14 kDa phosphohistidine phosphatase (si:dkey-51e6.1) in Danio rerio [A4FUK2]

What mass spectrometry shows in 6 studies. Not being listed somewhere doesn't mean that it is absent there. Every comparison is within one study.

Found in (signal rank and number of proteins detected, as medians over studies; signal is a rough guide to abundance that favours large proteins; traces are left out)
- ventricle	#780 of 5000 (1 study)
- atrium	#960 of 5300 (1 study)
- liver	#1300 of 5200 (1 study)
- heart	#790 of 1200 (1 study)
- eye	#1400 of 2700 (1 study)
- larval trunk	#2400 of 5700 (1 study)
- PAC2 cells	#3400 of 6400 (1 study)

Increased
- zebrafish PAC2 embryonic cell line cultured cells; day 28 (late stationary phase) vs day 4 (early exponential phase): 1.8-fold (n=3)
- zebrafish PAC2 embryonic cell line cultured cells; day 18 (early stationary phase) vs day 7 (mid-exponential phase): 1.6-fold (n=3)